## BPNT2 Golgi-resident adenosine 3',5'-bisphosphate 3'-phosphatase, Sus scrofa

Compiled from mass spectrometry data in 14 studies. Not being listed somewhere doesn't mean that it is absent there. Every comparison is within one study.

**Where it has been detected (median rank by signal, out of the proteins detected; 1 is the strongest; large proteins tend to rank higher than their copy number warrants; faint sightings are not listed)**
anterior pituitary cells | rank 960 of 6400 (1 study)
distal colon | rank 1300 of 3200 (1 study)
pancreatic ductal organoids | rank 2200 of 8300 (1 study)
proximal colon | rank 1500 of 3500 (1 study)
pancreas | rank 2100 of 6500 (2 studies, 1300 to 2900)
granulosa cells | rank 1700 of 3700 (2 studies, 1400 to 2000)
cecum | rank 1800 of 3500 (1 study)
stomach pylorus | rank 1600 of 3000 (1 study)
ileum | rank 2100 of 3300 (1 study)
lung | rank 3100 of 6100 (1 study)
WSL cells | rank 2300 of 3300 (2 studies, 2000 to 2500)
endometrium | rank 2900 of 5100 (1 study)
lung | rank 3100 of 4600 (1 study)
liver | rank 3600 of 5600 (1 study)

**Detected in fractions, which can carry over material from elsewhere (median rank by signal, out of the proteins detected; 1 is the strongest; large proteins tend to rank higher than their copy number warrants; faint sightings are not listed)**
gastric parietal cells, stimulation-associated vesicles | rank 320 of 2400 (1 study)